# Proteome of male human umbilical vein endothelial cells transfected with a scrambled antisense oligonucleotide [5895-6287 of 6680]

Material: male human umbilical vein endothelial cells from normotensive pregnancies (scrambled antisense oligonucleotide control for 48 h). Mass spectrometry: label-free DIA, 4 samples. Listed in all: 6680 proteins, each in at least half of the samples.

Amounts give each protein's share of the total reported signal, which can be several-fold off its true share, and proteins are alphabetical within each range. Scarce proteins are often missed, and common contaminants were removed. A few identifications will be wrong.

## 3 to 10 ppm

| symbol | protein |
| --- | --- |
| ABITRAM | Protein Abitram |
| ACP6 | Lysophosphatidic acid phosphatase type 6 |
| ACTR6 | Actin-related protein 6 |
| ALG12 | Dol-P-Man:Man(7)GlcNAc(2)-PP-Dol alpha-1,6-mannosyltransferase |
| ALG13 | UDP-N-acetylglucosamine transferase subunit ALG13 |
| ALKBH7 | Alpha-ketoglutarate-dependent dioxygenase alkB homolog 7, mitochondrial |
| AMD1 | S-adenosylmethionine decarboxylase proenzyme |
| ANKRD27 | Ankyrin repeat domain-containing protein 27 |
| AP4M1 | AP-4 complex subunit mu-1 |
| AP5M1 | AP-5 complex subunit mu-1 |
| APBA3 | Amyloid-beta A4 precursor protein-binding family A member 3 |
| APOBEC3F | DNA dC->dU-editing enzyme APOBEC-3F |
| APOO | MICOS complex subunit MIC26 |
| APPBP2 | Amyloid protein-binding protein 2 |
| ARHGEF11 | Rho guanine nucleotide exchange factor 11 |
| ARHGEF17 | Rho guanine nucleotide exchange factor 17 |
| ARID2 | AT-rich interactive domain-containing protein 2 |
| ARMCX1 | Armadillo repeat-containing X-linked protein 1 |
| ARRDC1 | Arrestin domain-containing protein 1 |
| ARSK | Arylsulfatase K |
| ART4 | Ecto-ADP-ribosyltransferase 4 |
| ATF2 | Cyclic AMP-dependent transcription factor ATF-2 |
| ATG13 | Autophagy-related protein 13 |
| ATG4C | Cysteine protease ATG4C |
| ATP8B1 | Phospholipid-transporting ATPase IC |
| B4GALT3 | Beta-1,4-galactosyltransferase 3 |
| BAD | Bcl2-associated agonist of cell death |
| BAG4 | BAG family molecular chaperone regulator 4 |
| BCL7B | B-cell CLL/lymphoma 7 protein family member B |
| BLM | RecQ-like DNA helicase BLM |
| BOLA1 | BolA-like protein 1 |
| BTD | Biotinidase |
| C18orf21 | UPF0711 protein C18orf21 |
| C1GALT1C1 | C1GALT1-specific chaperone 1 |
| C1QTNF6 | Complement C1q tumor necrosis factor-related protein 6 |
| CARD10 | Caspase recruitment domain-containing protein 10 |
| CARNMT1 | Carnosine N-methyltransferase |
| CASTOR1 | Cytosolic arginine sensor for mTORC1 subunit 1 |
| CBLL1 | E3 ubiquitin-protein ligase Hakai |
| CCDC12 | Coiled-coil domain-containing protein 12 |
| CCDC59 | Thyroid transcription factor 1-associated protein 26 |
| CCDC61 | Centrosomal protein CCDC61 |
| CCNL2 | Cyclin-L2 |
| CD40 | Tumor necrosis factor receptor superfamily member 5 |
| CDC42EP4 | Cdc42 effector protein 4 |
| CDK16 | Cyclin-dependent kinase 16 |
| CDK8 | Cyclin-dependent kinase 8 |
| CDR2L | Cerebellar degeneration-related protein 2-like |
| CDS2 | Phosphatidate cytidylyltransferase 2 |
| CDYL | Chromodomain Y-like protein |
| CENPE | Centromere-associated protein E |
| CEP41 | Centrosomal protein of 41 kDa |
| CEP97 | Centrosomal protein of 97 kDa |
| CHEK2 | Serine/threonine-protein kinase Chk2 |
| CINP | Cyclin-dependent kinase 2-interacting protein |
| CLEC16A | Protein CLEC16A |
| CLEC3B | Tetranectin |
| COL1A1 | Collagen alpha-1(I) chain |
| COLEC12 | Collectin-12 |
| COMMD7 | COMM domain-containing protein 7 |
| COQ6 | Ubiquinone biosynthesis monooxygenase COQ6, mitochondrial |
| COX16 | Cytochrome c oxidase assembly protein COX16 homolog, mitochondrial |
| CPEB2 | Cytoplasmic polyadenylation element-binding protein 2 |
| CTBS | Di-N-acetylchitobiase |
| CYBRD1 | Plasma membrane ascorbate-dependent reductase CYBRD1 |
| DAAM1 | Disheveled-associated activator of morphogenesis 1 |
| DAB2IP | Disabled homolog 2-interacting protein |
| DCAF1 | DDB1- and CUL4-associated factor 1 |
| DDHD1 | Phospholipase DDHD1 |
| DHRSX | Polyprenol dehydrogenase |
| DICER1 | Endoribonuclease Dicer |
| DIPK1B | Divergent protein kinase domain 1B |
| DMAC2L | ATP synthase subunit s, mitochondrial |
| DOP1B | Protein DOP1B |
| DROSHA | Ribonuclease 3 |
| DSN1 | Kinetochore-associated protein DSN1 homolog |
| DTL | Denticleless protein homolog |
| DTNBP1 | Dysbindin |
| EAPP | E2F-associated phosphoprotein |
| EBAG9 | Receptor-binding cancer antigen expressed on SiSo cells |
| ECSIT | Evolutionarily conserved signaling intermediate in Toll pathway, mitochondrial |
| EHD3 | EH domain-containing protein 3 |
| EPG5 | Ectopic P granules protein 5 homolog |
| EPHX4 | Epoxide hydrolase 4 |
| ERG28 | Ergosterol biosynthetic protein 28 homolog |
| EZH2 | Histone-lysine N-methyltransferase EZH2 |
| FARP2 | FERM, ARHGEF and pleckstrin domain-containing protein 2 |
| FBXO38 | F-box only protein 38 |
| FCSK | L-fucose kinase |
| FEM1B | Protein fem-1 homolog B |
| FGF2 | Fibroblast growth factor 2 |
| FHIP1B | FHF complex subunit HOOK-interacting protein 1B |
| FILIP1L | Filamin A-interacting protein 1-like |
| FLCN | Folliculin |
| FOXJ2 | Forkhead box protein J2 |
| FOXK2 | Forkhead box protein K2 |
| FZD6 | Frizzled-6 |
| GALM | Galactose mutarotase |
| GDPD1 | Lysophospholipase D GDPD1 |
| GDPGP1 | GDP-D-glucose phosphorylase 1 |
| GFER | FAD-linked sulfhydryl oxidase ALR |
| GGA3 | ADP-ribosylation factor-binding protein GGA3 |
| GHITM | Growth hormone-inducible transmembrane protein |
| GPCPD1 | Glycerophosphocholine phosphodiesterase GPCPD1 |
| GPR180 | Integral membrane protein GPR180 |
| GRK6 | G protein-coupled receptor kinase 6 |
| GTSE1 | G2 and S phase-expressed protein 1 |
| GULP1 | PTB domain-containing engulfment adapter protein 1 |
| HACD2 | Very-long-chain (3R)-3-hydroxyacyl-CoA dehydratase 2 |
| HACE1 | E3 ubiquitin-protein ligase HACE1 |
| HAUS1 | HAUS augmin-like complex subunit 1 |
| HIGD1A | HIG1 domain family member 1A, mitochondrial |
| HMGN4 | High mobility group nucleosome-binding domain-containing protein 4 |
| HPS3 | BLOC-2 complex member HPS3 |
| HPS5 | BLOC-2 complex member HPS5 |
| HSD17B2 | 17-beta-hydroxysteroid dehydrogenase type 2 |
| HTRA3 | Serine protease HTRA3 |
| IDUA | Alpha-L-iduronidase |
| IFT122 | Intraflagellar transport protein 122 homolog |
| IFT172 | Intraflagellar transport protein 172 homolog |
| IFT52 | Intraflagellar transport protein 52 homolog |
| IFT70A/IFT70B | Intraflagellar transport protein 70A |
| IFT74 | Intraflagellar transport protein 74 homolog |
| IL1RAP | Interleukin-1 receptor accessory protein |
| INO80C | INO80 complex subunit C |
| IQCJ-SCHIP1/SCHIP1 | IQCJ-SCHIP1 readthrough transcript protein |
| IRAK2 | Interleukin-1 receptor-associated kinase-like 2 |
| IREB2 | Iron-responsive element-binding protein 2 |
| IRF7 | Interferon regulatory factor 7 |
| ITGA10 | Integrin alpha-10 |
| ITPKC | Inositol-trisphosphate 3-kinase C |
| JUNB | Transcription factor JunB |
| KANK3 | KN motif and ankyrin repeat domain-containing protein 3 |
| KATNB1 | Katanin p80 WD40 repeat-containing subunit B1 |
| KIF14 | Kinesin-like protein KIF14 |
| KIF21A | Kinesin-like protein KIF21A |
| LAMC2 | Laminin subunit gamma-2 |
| LDB2 | LIM domain-binding protein 2 |
| LENG8 | Leukocyte receptor cluster member 8 |
| LIMK1 | LIM domain kinase 1 |
| LPCAT3 | Lysophospholipid acyltransferase 5 |
| LRRC41 | Leucine-rich repeat-containing protein 41 |
| LTBP3 | Latent-transforming growth factor beta-binding protein 3 |
| MACO1 | Macoilin |
| MADD | MAP kinase-activating death domain protein |
| MAF1 | Repressor of RNA polymerase III transcription MAF1 homolog |
| MAN2A2 | Alpha-mannosidase 2x |
| MARF1 | Meiosis regulator and mRNA stability factor 1 |
| MASTL | Serine/threonine-protein kinase greatwall |
| MAU2 | MAU2 chromatid cohesion factor homolog |
| MCUB | Calcium uniporter regulatory subunit MCUb, mitochondrial |
| MED19 | Mediator of RNA polymerase II transcription subunit 19 |
| MED28 | Mediator of RNA polymerase II transcription subunit 28 |
| MED31 | Mediator of RNA polymerase II transcription subunit 31 |
| METTL14 | N(6)-adenosine-methyltransferase non-catalytic subunit METTL14 |
| MEX3D | RNA-binding protein MEX3D |
| MGAT4B | Alpha-1,3-mannosyl-glycoprotein 4-beta-N-acetylglucosaminyltransferase B |
| MGMT | Methylated-DNA--protein-cysteine methyltransferase |
| MON1A | Vacuolar fusion protein MON1 homolog A |
| MRPL52 | Large ribosomal subunit protein mL52 |
| MSH3 | DNA mismatch repair protein Msh3 |
| MTFMT | Methionyl-tRNA formyltransferase, mitochondrial |
| MTHFSD | Methenyltetrahydrofolate synthase domain-containing protein |
| MTIF3 | Translation initiation factor IF-3, mitochondrial |
| MYO18A | Unconventional myosin-XVIIIa |
| NADK | NAD kinase |
| NCKAP5L | Nck-associated protein 5-like |
| NDUFAF6 | NADH dehydrogenase (ubiquinone) complex I, assembly factor 6 |
| NDUFV3 | NADH dehydrogenase [ubiquinone] flavoprotein 3, mitochondrial |
| NFATC1 | Nuclear factor of activated T-cells, cytoplasmic 1 |
| NFKBIA | NF-kappa-B inhibitor alpha |
| NIPBL | Nipped-B-like protein |
| NLRX1 | NLR family member X1 |
| NOL3 | Nucleolar protein 3 |
| NPR1 | Atrial natriuretic peptide receptor 1 |
| NRDE2 | Nuclear exosome regulator NRDE2 |
| NSD3 | Histone-lysine N-methyltransferase NSD3 |
| NSL1 | Kinetochore-associated protein NSL1 homolog |
| NSMCE1 | Non-structural maintenance of chromosomes element 1 homolog |
| NT5C3B | 7-methylguanosine phosphate-specific 5'-nucleotidase |
| NUDT11 | Diphosphoinositol polyphosphate phosphohydrolase 3-beta |
| NUDT12 | NAD-capped RNA hydrolase NUDT12 |
| NUDT8 | Mitochondrial coenzyme A diphosphatase NUDT8 |
| ORMDL3 | ORM1-like protein 3 |
| OSBPL5 | Oxysterol-binding protein-related protein 5 |
| P2RX4 | P2X purinoceptor 4 |
| PAAT | ATPase PAAT |
| PAN2 | PAN2-PAN3 deadenylation complex catalytic subunit PAN2 |
| PCLAF | PCNA-associated factor |
| PDE4D | 3',5'-cyclic-AMP phosphodiesterase 4D |
| PDK1 | [Pyruvate dehydrogenase (acetyl-transferring)] kinase isozyme 1, mitochondrial |
| PEG10 | Retrotransposon-derived protein PEG10 |
| PGS1 | CDP-diacylglycerol--glycerol-3-phosphate 3-phosphatidyltransferase, mitochondrial |
| PHF14 | PHD finger protein 14 |
| PHF3 | PHD finger protein 3 |
| PHKA1 | Phosphorylase b kinase regulatory subunit alpha, skeletal muscle isoform |
| PJA2 | E3 ubiquitin-protein ligase Praja-2 |
| PLEKHA3 | Pleckstrin homology domain-containing family A member 3 |
| PLEKHG1 | Pleckstrin homology domain-containing family G member 1 |
| PLEKHM2 | Pleckstrin homology domain-containing family M member 2 |
| PLVAP | Plasmalemma vesicle-associated protein |
| PNMA2 | Paraneoplastic antigen Ma2 |
| POLE4 | DNA polymerase epsilon subunit 4 |
| POLG2 | DNA polymerase subunit gamma-2 |
| POLR1H | DNA-directed RNA polymerase I subunit RPA12 |
| PPHLN1 | Periphilin-1 |
| PPP1R37 | Protein phosphatase 1 regulatory subunit 37 |
| PRDM10 | PR domain zinc finger protein 10 |
| PRKRIP1 | PRKR-interacting protein 1 |
| PRMT9 | Protein arginine N-methyltransferase 9 |
| PROS1 | Vitamin K-dependent protein S |
| PRR14 | Proline-rich protein 14 |
| PTCD2 | Pentatricopeptide repeat-containing protein 2, mitochondrial |
| PTDSS2 | Phosphatidylserine synthase 2 |
| PXDC1 | PX domain-containing protein 1 |
| QSER1 | Glutamine and serine-rich protein 1 |
| RAB2B | Ras-related protein Rab-2B |
| RABL2A/RABL2B | Rab-like protein 2A |
| RAD18 | E3 ubiquitin-protein ligase RAD18 |
| RAI1 | Retinoic acid-induced protein 1 |
| RAMAC | RNA guanine-N7 methyltransferase activating subunit |
| RAPGEF6 | Rap guanine nucleotide exchange factor 6 |
| RCCD1 | RCC1 domain-containing protein 1 |
| REEP4 | Receptor expression-enhancing protein 4 |
| RFX1 | MHC class II regulatory factor RFX1 |
| RGP1 | RAB6A-GEF complex partner protein 2 |
| RGPD5 | RANBP2-like and GRIP domain-containing protein 5/6 |
| RMND1 | Required for meiotic nuclear division protein 1 homolog |
| RNASEH1 | Ribonuclease H1 |
| RNASET2 | Ribonuclease T2 |
| RNF138 | E3 ubiquitin-protein ligase RNF138 |
| RPAP2 | Putative RNA polymerase II subunit B1 CTD phosphatase RPAP2 |
| RUFY3 | Protein RUFY3 |
| S100A9 | Protein S100-A9 |
| SCARA3 | Scavenger receptor class A member 3 |
| SCD5 | Stearoyl-CoA desaturase 5 |
| SDHD | Succinate dehydrogenase [ubiquinone] cytochrome b small subunit, mitochondrial |
| SDR39U1 | Epimerase family protein SDR39U1 |
| SENP1 | Sentrin-specific protease 1 |
| SEPSECS | O-phosphoseryl-tRNA(Sec) selenium transferase |
| SETD1A | Histone-lysine N-methyltransferase SETD1A |
| SGK3 | Serine/threonine-protein kinase Sgk3 |
| SGMS1 | Phosphatidylcholine:ceramide cholinephosphotransferase 1 |
| SH3TC1 | SH3 domain and tetratricopeptide repeat-containing protein 1 |
| SHE | SH2 domain-containing adapter protein E |
| SIRT6 | NAD-dependent protein deacylase sirtuin-6 |
| SKA3 | Spindle and kinetochore-associated protein 3 |
| SLC19A1 | Reduced folate transporter |
| SLC25A15 | Mitochondrial ornithine transporter 1 |
| SLC27A1 | Long-chain fatty acid transport protein 1 |
| SLC30A9 | Proton-coupled zinc antiporter SLC30A9, mitochondrial |
| SLC35B3 | Adenosine 3'-phospho 5'-phosphosulfate transporter 2 |
| SLC37A4 | Glucose-6-phosphate exchanger SLC37A4 |
| SLC38A10 | Solute carrier family 38 member 10 |
| SLC38A9 | Neutral amino acid transporter 9 |
| SLC4A2 | Anion exchange protein 2 |
| SMAD1 | Mothers against decapentaplegic homolog 1 |
| SNX24 | Sorting nexin-24 |
| SOX7 | Transcription factor SOX-7 |
| SP1 | Transcription factor Sp1 |
| SP140L | Nuclear body protein SP140-like protein |
| SPAG1 | Sperm-associated antigen 1 |
| SPEN | Msx2-interacting protein |
| SPOCK1 | Testican-1 |
| SRCAP | Helicase SRCAP |
| SRPX2 | Sushi repeat-containing protein SRPX2 |
| STBD1 | Starch-binding domain-containing protein 1 |
| STEAP1 | STEAP1 protein |
| STIM2 | Stromal interaction molecule 2 |
| STK26 | Serine/threonine-protein kinase 26 |
| STX2 | Syntaxin-2 |
| STXBP4 | Syntaxin-binding protein 4 |
| SUDS3 | Sin3 histone deacetylase corepressor complex component SDS3 |
| SURF2 | Surfeit locus protein 2 |
| SUSD5 | Sushi domain-containing protein 5 |
| SYNE1 | Nesprin-1 |
| SYNE2 | Nesprin-2 |
| SYVN1 | E3 ubiquitin-protein ligase synoviolin |
| TACC2 | Transforming acidic coiled-coil-containing protein 2 |
| TAF10 | Transcription initiation factor TFIID subunit 10 |
| TAF5 | Transcription initiation factor TFIID subunit 5 |
| TANGO2 | Transport and Golgi organization protein 2 homolog |
| TASOR2 | Protein TASOR 2 |
| TBC1D8 | TBC1 domain family member 8 |
| TCF12 | Transcription factor 12 |
| TCN2 | Transcobalamin-2 |
| TCTN3 | Tectonic-3 |
| TECPR2 | Tectonin beta-propeller repeat-containing protein 2 |
| TENM3 | Teneurin-3 |
| TEP1 | Telomerase protein component 1 |
| THAP11 | THAP domain-containing protein 11 |
| TIFA | TRAF-interacting protein with FHA domain-containing protein A |
| TIMELESS | Protein timeless homolog |
| TIMP3 | Metalloproteinase inhibitor 3 |
| TMEM132A | Transmembrane protein 132A |
| TMEM168 | Transmembrane protein 168 |
| TMEM245 | Transmembrane protein 245 |
| TMEM260 | Protein O-mannosyl-transferase TMEM260 |
| TMEM63A | Mechanosensitive cation channel TMEM63A |
| TMEM63B | Mechanosensitive cation channel TMEM63B |
| TMEM65 | Transmembrane protein 65 |
| TNIP1 | TNFAIP3-interacting protein 1 |
| TNRC6B | Trinucleotide repeat-containing gene 6B protein |
| TOP3A | DNA topoisomerase 3-alpha |
| TRMT11 | tRNA (guanine(10)-N(2))-methyltransferase TRMT11 |
| TRPC4AP | Short transient receptor potential channel 4-associated protein |
| TSEN15 | tRNA-splicing endonuclease subunit Sen15 |
| TSPAN6 | Tetraspanin-6 |
| TTC21B | Tetratricopeptide repeat protein 21B |
| TXLNG | Gamma-taxilin |
| UBAC2 | Ubiquitin-associated domain-containing protein 2 |
| UIMC1 | BRCA1-A complex subunit RAP80 |
| UNC119 | Protein unc-119 homolog A |
| UNC13B | Protein unc-13 homolog B |
| USP38 | Ubiquitin carboxyl-terminal hydrolase 38 |
| VCAM1 | Vascular cell adhesion protein 1 |
| WDR45B | WD repeat domain phosphoinositide-interacting protein 3 |
| WRAP73 | WD repeat-containing protein WRAP73 |
| XPA | DNA repair protein complementing XP-A cells |
| YPEL5 | Protein yippee-like 5 |
| ZCCHC4 | rRNA N(6)-adenosine-methyltransferase ZCCHC4 |
| ZFAND6 | AN1-type zinc finger protein 6 |
| ZFP36L2 | mRNA decay activator protein ZFP36L2 |
| ZMYM2 | Zinc finger MYM-type protein 2 |
| ZNF280C | Zinc finger protein 280C |
| ZNF281 | Zinc finger protein 281 |
| ZNF629 | Zinc finger protein 629 |
| ZNF687 | Zinc finger protein 687 |
| ZWINT | Outer kinetochore KNL1 complex subunit ZWINT |

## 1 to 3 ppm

| gene | name |
| --- | --- |
| AFF4 | AF4/FMR2 family member 4 |
| AKAP1 | A-kinase anchor protein 1, mitochondrial |
| ALS2 | Alsin |
| ARHGAP23 | Rho GTPase-activating protein 23 |
| ARL14EP | ARL14 effector protein |
| ARMC9 | LisH domain-containing protein ARMC9 |
| BRAF | Serine/threonine-protein kinase B-raf |
| BRD1 | Bromodomain-containing protein 1 |
| CCDC97 | Coiled-coil domain-containing protein 97 |
| COL1A2 | Collagen alpha-2(I) chain |
| CROT | Peroxisomal carnitine O-octanoyltransferase |
| CYP2U1 | Cytochrome P450 2U1 |
| DHX34 | Probable ATP-dependent RNA helicase DHX34 |
| DXO | Decapping and exoribonuclease protein |
| EAF1 | ELL-associated factor 1 |
| EDRF1 | Erythroid differentiation-related factor 1 |
| FAM83G | Protein FAM83G |
| FANCA | Fanconi anemia group A protein |
| FBXO28 | F-box only protein 28 |
| FBXO9 | F-box only protein 9 |
| HDAC4 | Histone deacetylase 4 |
| HINT3 | Adenosine 5'-monophosphoramidase HINT3 |
| ITPK1 | Inositol-tetrakisphosphate 1-kinase |
| LAMB3 | Laminin subunit beta-3 |
| LRCH2 | Leucine-rich repeat and calponin homology domain-containing protein 2 |
| LRCH4 | Leucine-rich repeat and calponin homology domain-containing protein 4 |
| MEF2D | Myocyte-specific enhancer factor 2D |
| MLLT1 | Protein ENL |
| NCR3LG1 | Natural cytotoxicity triggering receptor 3 ligand 1 |
| NDUFAF1 | Complex I intermediate-associated protein 30, mitochondrial |
| PAIP2 | Polyadenylate-binding protein-interacting protein 2 |
| PEX13 | Peroxisomal membrane protein PEX13 |
| PIK3C2B | Phosphatidylinositol 4-phosphate 3-kinase C2 domain-containing subunit beta |
| POLR3K | DNA-directed RNA polymerase III subunit RPC10 |
| PRAG1 | Inactive tyrosine-protein kinase PRAG1 |
| PRC1 | Protein regulator of cytokinesis 1 |
| PRKD3 | Serine/threonine-protein kinase D3 |
| PRR12 | Proline-rich protein 12 |
| PTGS1 | Prostaglandin G/H synthase 1 |
| PTPRM | Receptor-type tyrosine-protein phosphatase mu |
| PYGO2 | Pygopus homolog 2 |
| RAMP2 | Receptor activity-modifying protein 2 |
| RBMS3 | RNA-binding motif, single-stranded-interacting protein 3 |
| RECK | Reversion-inducing cysteine-rich protein with Kazal motifs |
| RFLNB | Refilin-B |
| RHBDF2 | Inactive rhomboid protein 2 |
| SCNM1 | Sodium channel modifier 1 |
| SDHAF4 | Succinate dehydrogenase assembly factor 4, mitochondrial |
| SLC6A6 | Sodium- and chloride-dependent taurine transporter |
| SLC9A6 | Sodium/hydrogen exchanger 6 |
| SNAPC3 | snRNA-activating protein complex subunit 3 |
| ST7 | Suppressor of tumorigenicity 7 protein |
| STON1 | Stonin-1 |
| STX11 | Syntaxin-11 |
| STYX | Serine/threonine/tyrosine-interacting protein |
| SZT2 | KICSTOR complex protein SZT2 |
| TRIM32 | E3 ubiquitin-protein ligase TRIM32 |
| TTC33 | Tetratricopeptide repeat protein 33 |
| UBE2J2 | Ubiquitin-conjugating enzyme E2 J2 |
| UNC13D | Protein unc-13 homolog D |
| USP33 | Ubiquitin carboxyl-terminal hydrolase 33 |
| WRN | Bifunctional 3'-5' exonuclease/ATP-dependent helicase WRN |
| ZNF148 | Zinc finger protein 148 |
| ZNF579 | Zinc finger protein 579 |